Drosophila melanogaster Arc2 (Activity-regulated cytoskeleton associated protein 2) [Q7JV70]

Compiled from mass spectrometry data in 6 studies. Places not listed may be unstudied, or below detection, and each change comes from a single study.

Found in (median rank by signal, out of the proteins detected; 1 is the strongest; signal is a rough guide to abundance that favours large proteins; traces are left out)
- S2R+ cells | rank 2200 of 4200 (1 study)
- prepupa | rank 4600 of 6900 (1 study)

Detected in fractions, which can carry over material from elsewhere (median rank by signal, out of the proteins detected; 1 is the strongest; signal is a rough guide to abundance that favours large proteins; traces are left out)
- L2-4 cells, cytoplasm | rank 560 of 3300 (1 study)
- L2-4 cells, chromatin | rank 720 of 3400 (1 study)
- L2-4 cells, soluble nuclear extract | rank 800 of 3800 (1 study)
- L2-4 cells, membranes | rank 810 of 3900 (1 study)

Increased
- dissected guts of adult male Drosophila melanogaster; P. entomophila infection (6 h) vs uninfected: 1.6-fold (n=5)
- dissected guts of adult male Drosophila melanogaster; P. entomophila infection (16 h) vs uninfected: 2.1-fold (n=5)
- dissected guts of adult female Drosophila melanogaster; P. entomophila infection (16 h) vs uninfected: 2.1-fold (n=5)
- whole third instar Drosophila melanogaster larvae; POLγ exonuclease-deficient mtDNA mutator vs tamas wild-type control: 2.6-fold (n=4)
- Drosophila melanogaster prepupae; Lsp2 knockdown vs control: 3-fold (n=6)
- Drosophila S2R+ cells; Fl(2)d knockdown vs lacZ control knockdown: 1.6-fold (n=4)
- Drosophila S2R+ cells; Virilizer knockdown vs lacZ control knockdown: 1.8-fold (n=4)

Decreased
- wing imaginal discs of third-instar larvae of Drosophila melanogaster; additional heterozygous Xrp1 M2-73 mutation vs RpS3 heterozygous mutant alone: 3-fold (n=3)